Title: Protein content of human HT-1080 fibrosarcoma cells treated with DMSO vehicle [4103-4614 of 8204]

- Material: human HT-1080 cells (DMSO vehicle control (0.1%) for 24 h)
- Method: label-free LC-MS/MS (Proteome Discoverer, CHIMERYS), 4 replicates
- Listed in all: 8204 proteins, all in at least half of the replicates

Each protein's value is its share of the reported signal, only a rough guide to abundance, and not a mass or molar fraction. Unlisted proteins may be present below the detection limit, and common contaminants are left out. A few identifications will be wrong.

Rank	Symbol	Amount (ppm)
4103	DDX60	16
4104	APBB2	16
4105	SLC4A2	16
4106	GSTM1	16
4107	AHDC1	16
4108	MLF2	16
4109	TTK	16
4110	TACC3	16
4111	FOSL2	16
4112	TBC1D24	16
4113	EXOC6	16
4114	PEX16	16
4115	TAF2	16
4116	SETD7	16
4117	BRD8	16
4118	TAF5	16
4119	GRPEL2	16
4120	SLC12A4	16
4121	COL13A1	16
4122	WIZ	16
4123	LRRC41	16
4124	MOCOS	16
4125	SYVN1	16
4126	CHCHD5	16
4127	FSTL1	16
4128	ELMO2	16
4129	TGS1	16
4130	FDX1	16
4131	MICALL1	16
4132	TRAF2	16
4133	PLEKHA5	15
4134	NOCT	15
4135	MPP1	15
4136	EIF1AD	15
4137	JUN	15
4138	TOR4A	15
4139	FZD6	15
4140	KDM5A	15
4141	TMEM259	15
4142	COG6	15
4143	GPN2	15
4144	RNF2	15
4145	SLC30A6	15
4146	CAAP1	15
4147	UBE2E1	15
4148	SYNJ1	15
4149	ARK2N	15
4150	EZH2	15
4151	MAN2A2	15
4152	BECN1	15
4153	TYK2	15
4154	CLDND1	15
4155	MID1	15
4156	DPY30	15
4157	TRIM11	15
4158	LRP10	15
4159	TRIM22	15
4160	MGST3	15
4161	YAP1	15
4162	RBM33	15
4163	SLC39A6	15
4164	ARAF	15
4165	SMAP	15
4166	CHPF2	15
4167	TIMM8A	15
4168	TUBA1A	15
4169	MSTO1	15
4170	C3	15
4171	RHOC	15
4172	NSMCE4A	15
4173	LENG8	15
4174	TIMELESS	15
4175	SDF2L1	15
4176	VRK2	15
4177	VANGL1	15
4178	PIH1D1	15
4179	SKIL	15
4180	IGFBP7	15
4181	LRP8	15
4182	ZGPAT	15
4183	A1CF	15
4184	ANKRD44	15
4185	TCAF2	15
4186	SLC37A4	15
4187	THAP11	15
4188	CT45A6	15
4189	ZNF281	15
4190	MIS18A	15
4191	ERI3	15
4192	ARHGEF40	15
4193	DOK1	15
4194	CLU	15
4195	CHMP4A	15
4196	SRSF4	15
4197	SMG6	15
4198	GEMIN6	15
4199	MAPRE3	15
4200	SDF2	15
4201	LMAN2L	15
4202	ARGLU1	15
4203	PLXNA4	15
4204	TTF1	15
4205	PROCR	15
4206	TRHDE	15
4207	SCAMP4	15
4208	MEAF6	15
4209	DYNC2I2	15
4210	CXorf38	15
4211	SCAP	15
4212	NDUFS4	15
4213	PTPRE	15
4214	PRPSAP1	15
4215	GXYLT1	15
4216	WDR55	15
4217	FTSJ1	15
4218	ASL	15
4219	SLC35A4	15
4220	ARPP19	15
4221	RWDD1	15
4222	GGA2	15
4223	ATF7IP	15
4224	RAB6B	15
4225	SLC25A19	14
4226	METTL14	14
4227	MRGBP	14
4228	ZNF280C	14
4229	ARMCX1	14
4230	SMG9	14
4231	TIMM29	14
4232	ATPAF2	14
4233	HSD11B1	14
4234	APPL2	14
4235	CUTC	14
4236	PI4K2B	14
4237	FCF1	14
4238	TEFM	14
4239	CHD1L	14
4240	NDUFS6	14
4241	ACSF2	14
4242	RETREG3	14
4243	DHRS7B	14
4244	MRM1	14
4245	RSBN1	14
4246	IBA57	14
4247	STX16	14
4248	VPS52	14
4249	NOMO1	14
4250	HSBP1	14
4251	SIRT1	14
4252	UBAP2	14
4253	UCKL1	14
4254	FAM20B	14
4255	ERCC4	14
4256	RSRC1	14
4257	ENAH	14
4258	CAMSAP1	14
4259	PJA2	14
4260	RALBP1	14
4261	PPP3R1	14
4262	BRI3BP	14
4263	SLC35E1	14
4264	ATG5	14
4265	RDH10	14
4266	CRELD2	14
4267	SIRPA	14
4268	EXD2	14
4269	GALNT10	14
4270	RETREG2	14
4271	GLCE	14
4272	BET1	14
4273	RBM45	14
4274	TRAPPC12	14
4275	CRAT	14
4276	WIPI2	14
4277	NOP10	14
4278	CHMP3	14
4279	ZNF384	14
4280	NOL12	14
4281	TEX2	14
4282	BLTP2	14
4283	CEP41	14
4284	TBC1D2B	14
4285	ADCY3	14
4286	PDXP	14
4287	RNF31	14
4288	RASSF8	14
4289	UBE2Q1	14
4290	EMC6	14
4291	EPG5	14
4292	PEX1	14
4293	PEX14	14
4294	TIMM22	14
4295	NCOA3	14
4296	COMMD4	14
4297	RBCK1	14
4298	MED4	14
4299	AGO1	14
4300	TOPBP1	14
4301	PAAF1	14
4302	COMMD9	14
4303	APLP2	14
4304	TTYH3	14
4305	CWF19L2	14
4306	PM20D2	14
4307	PRNP	14
4308	SERINC1	14
4309	IRS1	14
4310	RAB22A	14
4311	ATP4A	14
4312	CIZ1	14
4313	CD99	14
4314	RXRB	14
4315	PINX1	14
4316	SLC38A1	14
4317	SIN3B	14
4318	GTPBP6	14
4319	ETNK1	14
4320	HMG20A	14
4321	ISCA1	14
4322	DENND10	14
4323	GID8	14
4324	MEF2D	14
4325	IRGQ	14
4326	ARHGEF10	14
4327	ITGA10	13
4328	SEMA4B	13
4329	TMEM128	13
4330	VPS37B	13
4331	UBAC1	13
4332	KDM5B	13
4333	MIB1	13
4334	COG8	13
4335	PLD1	13
4336	GPN1	13
4337	HPS3	13
4338	ISY1	13
4339	SPG7	13
4340	SAMD1	13
4341	TRIM3	13
4342	CHEK1	13
4343	BROX	13
4344	SCLY	13
4345	MAN1A1	13
4346	COG2	13
4347	TMEM223	13
4348	AURKB	13
4349	UPF3B	13
4350	VEZT	13
4351	RECQL5	13
4352	TSEN2	13
4353	LOXL3	13
4354	TGFB1	13
4355	TMA7	13
4356	SARM1	13
4357	ERG28	13
4358	HEATR6	13
4359	ZNF106	13
4360	BRAP	13
4361	DYNLL2	13
4362	SLC44A1	13
4363	COBLL1	13
4364	ITGA1	13
4365	CEP97	13
4366	LIPA	13
4367	B4GALT2	13
4368	ACSS2	13
4369	NDUFB9	13
4370	YES1	13
4371	GLA	13
4372	KAT6A	13
4373	SLC30A9	13
4374	TMEM237	13
4375	KAT8	13
4376	BCAP29	13
4377	MAD2L2	13
4378	ASB6	13
4379	FBXO38	13
4380	CEP250	13
4381	TRAPPC11	13
4382	PPP2CA	13
4383	PUSL1	13
4384	AMIGO2	13
4385	SERPINE2	13
4386	PXK	13
4387	IKBKG	13
4388	RABEP2	13
4389	PPP2R5C	13
4390	TAF15	13
4391	RNF114	13
4392	MMADHC	13
4393	GABARAPL2	13
4394	METTL15	13
4395	UBXN6	13
4396	MRS2	13
4397	ANKRD52	13
4398	PYCR3	13
4399	RAB43	13
4400	OGFOD3	13
4401	TTF2	13
4402	USP33	13
4403	PAFAH1B2	13
4404	PSD3	13
4405	FHOD3	13
4406	TLE3	13
4407	CD274	13
4408	SLC7A11	13
4409	PISD	13
4410	FNBP1	13
4411	HS2ST1	13
4412	RELN	13
4413	CLN5	13
4414	GIT2	13
4415	ROBO1	13
4416	MCUR1	13
4417	TRUB2	13
4418	KATNB1	12
4419	TENM2	12
4420	CWC15	12
4421	IFRD2	12
4422	CHUK	12
4423	RPUSD3	12
4424	GLUL	12
4425	ZNF644	12
4426	TRAM2	12
4427	UIMC1	12
4428	BRD1	12
4429	METTL17	12
4430	ADAM15	12
4431	PSMG3	12
4432	BLM	12
4433	ITSN1	12
4434	NDUFB8	12
4435	FLT4	12
4436	HACD2	12
4437	ASAH1	12
4438	GALK2	12
4439	PPM1B	12
4440	CHM	12
4441	CENPH	12
4442	PRKAG2	12
4443	RNF169	12
4444	POLR3F	12
4445	ARHGAP12	12
4446	GPT2	12
4447	NFX1	12
4448	THAP12	12
4449	OFD1	12
4450	TMEM181	12
4451	SCAMP2	12
4452	ISG20L2	12
4453	TIMM10	12
4454	TDP2	12
4455	NFATC2	12
4456	IKBKB	12
4457	TPD52	12
4458	CDC42EP4	12
4459	SMAD3	12
4460	ELL	12
4461	PPP1R12C	12
4462	HLA-C	12
4463	TRAPPC5	12
4464	MBLAC2	12
4465	FAM118B	12
4466	ERCC1	12
4467	YEATS2	12
4468	PKP2	12
4469	CARHSP1	12
4470	DHRS11	12
4471	CNBP	12
4472	CEMIP	12
4473	NOMO2	12
4474	ABCA1	12
4475	MMS22L	12
4476	C2CD2	12
4477	WASF1	12
4478	MCL1	12
4479	CASP6	12
4480	APTX	12
4481	ATRN	12
4482	COX6B1	12
4483	MACO1	12
4484	GLT8D1	12
4485	CTIF	12
4486	BCL10	12
4487	DGCR8	12
4488	ARRB2	12
4489	FRMD6	12
4490	SYTL4	12
4491	MAP4K5	12
4492	CUSTOS	12
4493	AP1G2	12
4494	SH3D19	12
4495	DMAC2	12
4496	CASP4	12
4497	VAMP3	12
4498	CHMP5	12
4499	CIAO2A	12
4500	MOCS2	12
4501	AFAP1	12
4502	SRC	12
4503	FIRRM	12
4504	PUS3	12
4505	ARB2A	12
4506	CERT1	12
4507	ASF1A	12
4508	ICE1	12
4509	FAHD2A	12
4510	DEGS1	12
4511	BCKDHB	12
4512	SMARCAL1	12
4513	SMIM20	12
4514	PTBP3	12
4515	KIF21A	12
4516	SELENBP1	12
4517	MLLT1	12
4518	DSCC1	12
4519	HIRIP3	12
4520	MOCS1	12
4521	PHLDA1	12
4522	MSRA	12
4523	SNAP29	12
4524	SLC19A1	12
4525	FKBP7	12
4526	PTX3	12
4527	SLC12A9	12
4528	B3GALT6	12
4529	PLPP2	12
4530	ERBB2	12
4531	TARBP2	12
4532	SCRN3	12
4533	PTPMT1	12
4534	POGK	12
4535	PIR	12
4536	SVIP	12
4537	CLIP2	12
4538	VPS50	12
4539	MTCL2	12
4540	TSSC4	12
4541	LAMTOR2	12
4542	ARAP3	12
4543	PPOX	12
4544	PDCD2	11
4545	TWNK	11
4546	TMEM161A	11
4547	CNRIP1	11
4548	STX8	11
4549	MTERF4	11
4550	ATP11C	11
4551	PCLO	11
4552	MTIF3	11
4553	RRAGA	11
4554	TTI2	11
4555	NCBP2AS2	11
4556	L3MBTL3	11
4557	ALAD	11
4558	KHDRBS3	11
4559	SS18L2	11
4560	B3GLCT	11
4561	SHMT1	11
4562	TONSL	11
4563	GINS4	11
4564	CT55	11
4565	TOM1	11
4566	KANSL3	11
4567	TGFBRAP1	11
4568	TMED3	11
4569	CHD7	11
4570	IFFO2	11
4571	TRIM47	11
4572	TMEM63B	11
4573	HSPA12A	11
4574	CAMK1	11
4575	SLC38A10	11
4576	CCNB2	11
4577	PTPRM	11
4578	XYLT2	11
4579	MTX3	11
4580	SH2D4A	11
4581	MALSU1	11
4582	YEATS4	11
4583	MOCS3	11
4584	DOHH	11
4585	ATP6V0A2	11
4586	KLHDC4	11
4587	CEBPB	11
4588	C12orf57	11
4589	BAIAP2L1	11
4590	USP32	11
4591	SH3BP1	11
4592	LCMT1	11
4593	CBX6	11
4594	PREPL	11
4595	PAM16	11
4596	SLC7A6	11
4597	SLC25A32	11
4598	FUNDC2	11
4599	LCMT2	11
4600	ESCO2	11
4601	RREB1	11
4602	DNAJB14	11
4603	TAF6L	11
4604	TRMU	11
4605	DAAM1	11
4606	TMUB1	11
4607	ICMT	11
4608	HMGCL	11
4609	MRPL57	11
4610	ZNF512B	11
4611	LRRC57	11
4612	MTMR6	11
4613	ISCA2	11
4614	CHCHD1	11